Homo sapiens Cyclic AMP-responsive element-binding protein 3-like protein 1 (CREB3L1) [Q96BA8]

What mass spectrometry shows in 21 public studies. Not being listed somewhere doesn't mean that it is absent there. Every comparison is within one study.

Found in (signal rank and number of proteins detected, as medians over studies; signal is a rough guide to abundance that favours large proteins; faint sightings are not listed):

- cholangiocytes [no. 3600 of 7500 (1 study)]
- MRC-5 cells [no. 3400 of 5900 (1 study)]
- fibroblasts [no. 4000 of 7600 (1 study)]
- MRC-5 cells (Homo sapiens with Simian adenovirus Y25 with Severe acute respiratory syndrome coronavirus 2) [no. 3700 of 5900 (1 study)]
- TIG-3 cells [no. 4300 of 6700 (1 study)]
- HFFF2 cells [no. 4300 of 6700 (1 study)]
- HFFF-TERT fibroblasts [no. 4800 of 7000 (1 study)]
- HFFF-TERT fibroblasts (Homo sapiens with human cytomegalovirus) [no. 4900 of 7300 (1 study)]

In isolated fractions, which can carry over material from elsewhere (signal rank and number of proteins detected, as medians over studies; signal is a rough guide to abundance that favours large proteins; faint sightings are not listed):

- glioblastoma cells, mitochondria-associated membranes [no. 2100 of 7500 (1 study)]

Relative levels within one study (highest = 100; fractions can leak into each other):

- SUM185PE cells 100, MDA-MB-231 cells 36, BT-549 cells 30, MDA-MB-468 cells 21, down to HCC2157 cells 19

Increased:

- osteogenic induction for 14 days vs growth medium (day 0), mock control cells, in human ASC/TERT1 adipose-derived mesenchymal stem cells carrying an empty vector: 1.9× (n=3)
- embryoid body differentiation vs undifferentiated stem cells, in embryoid bodies differentiated from human HS980 embryonic stem cells vs human HS980 embryonic stem cells: 1.4× (n=3)
- MG132 (from 2 h after infection) vs no MG132, in vaccinia virus infection at 12 h, in human HFFF-TERT fibroblasts: 8.3× (n=3)
- Torin2 (24 h) vs DMSO, in human HMC3 microglial cells: 2× (n=3)
- CD44 siRNA knockdown vs control, in human Hs578T breast cancer cells: 1.4× (n=3)
- DMAG-17 (3 days) vs untreated, in proliferative early-passage human IMR90 lung fibroblasts: 2× (n=3)
- 8 uM Bortezomib (4 h) vs untreated, proliferative cells, in human IMR90 lung fibroblasts: 2.2× (n=4)
- 8 uM Bortezomib (4 h) vs untreated, senescent cells, in human IMR90 lung fibroblasts: 2.3× (n=4)
- PUM2 siRNA vs non-targeting siRNA, in human KGN granulosa tumor cells: 1.8× (n=3)
- SETDB1 knockdown vs control siRNA, both with TGFb1, in conditioned medium of immortalized Duchenne muscular dystrophy human myotubes: quantified only in siSETDB1 + TGFb (n=3)

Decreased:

- STM METTL3 inhibitor vs DMSO, in cultured human cells: 1.7× (n=4)
- vaccinia virus 4 h vs 18 h mock, in human HFFF-TERT fibroblasts: 1.4× (n=3)
- vaccinia virus 6 h vs 18 h mock, in human HFFF-TERT fibroblasts: 1.9× (n=3)
- vaccinia virus 8 h vs 18 h mock, in human HFFF-TERT fibroblasts: 2.5× (n=3)
- vaccinia virus 12 h vs 18 h mock, in human HFFF-TERT fibroblasts: 3.1× (n=3); this study has 2 more such comparisons
- iPSC 201B7 vs parental dermal fibroblasts, in human induced pluripotent stem cells 201B7 vs human dermal fibroblasts HDF1388 in culture: quantified only in Fibroblasts (n=3)

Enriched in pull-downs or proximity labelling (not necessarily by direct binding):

- IFNAR1-TurboID vs Lyn11-GFP-TurboID, both with IFN-α2 for 20 min, in streptavidin pull-downs of biotinylated proteins from human MRC-5/hTERT lung fibroblasts expressing TurboID fusions: quantified only in IFNAR1 20 min (n=3)
- IFNAR1-TurboID vs Lyn11-GFP-TurboID, both with IFN-α2 for 60 min, in streptavidin pull-downs of biotinylated proteins from human MRC-5/hTERT lung fibroblasts expressing TurboID fusions: quantified only in IFNAR1 60 min (n=3)
- TYK2-TurboID vs TurboID-GFP-NES, no IFN-α2, in streptavidin pull-downs of biotinylated proteins from human MRC-5/hTERT lung fibroblasts expressing TurboID fusions: 7.3× (n=3)
- TYK2-TurboID vs TurboID-GFP-NES, both with IFN-α2 for 120 min, in streptavidin pull-downs of biotinylated proteins from human MRC-5/hTERT lung fibroblasts expressing TurboID fusions: 5.9× (n=3)

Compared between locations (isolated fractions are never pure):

- primary adipocytes vs stromal vascular fraction, in Homo sapiens: 11× higher (n=7)

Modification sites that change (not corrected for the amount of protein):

- S244 phosphorylation (Q96BA8): 10% serum (10 min) vs untreated, in human cardiac myocytes (HCM) in culture: 2.8× lower (n=4)